**Putative voltage-gated potassium channel subunit beta (LOC100280467) in Zea mays**

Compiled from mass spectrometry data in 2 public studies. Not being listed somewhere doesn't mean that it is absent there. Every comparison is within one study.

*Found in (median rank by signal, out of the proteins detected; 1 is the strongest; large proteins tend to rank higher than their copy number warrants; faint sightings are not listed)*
* leaf; no. 440 of 1500 (1 study)
* root; no. 990 of 1600 (2 studies, 470 to 1500)

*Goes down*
* PEG osmotic stress vs control in tolerant line — leaves of popcorn maize seedlings of the osmotic-tolerant inbred line 1824-2 — 2× (n=3)
* PEG osmotic stress vs control in sensitive line — leaves of popcorn maize seedlings of the osmotic-sensitive inbred line 1877-3 — 1.6× (n=3)